Zymomonas mobilis clpP ATP-dependent Clp protease proteolytic subunit

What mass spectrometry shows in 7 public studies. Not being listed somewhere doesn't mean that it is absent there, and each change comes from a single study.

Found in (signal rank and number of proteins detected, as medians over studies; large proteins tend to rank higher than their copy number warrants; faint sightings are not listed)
cultured cells  no. 230 of 1500 (7 studies, 220 to 280)

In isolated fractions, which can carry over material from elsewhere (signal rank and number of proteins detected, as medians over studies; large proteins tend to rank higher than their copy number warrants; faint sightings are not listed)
cultured cells, culture medium  no. 240 of 1200 (1 study)

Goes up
Zymomonas mobilis ZM4 cells grown in rich medium with glucose | aerobic vs anaerobic growth, rich medium, growth phase | 1.9-fold (n=3)
Zymomonas mobilis ZM4 cells grown in rich medium with glucose | aerobic vs anaerobic growth, rich medium, stationary phase | 2-fold (n=3)
Zymomonas mobilis ZM4 cultures grown anaerobically | 0.1 M isobutanol vs untreated minimal medium | 1.6-fold (n=4)
Zymomonas mobilis ZM4 cultures grown anaerobically | 0.15 M isobutanol vs untreated minimal medium | 2.9-fold (n=4)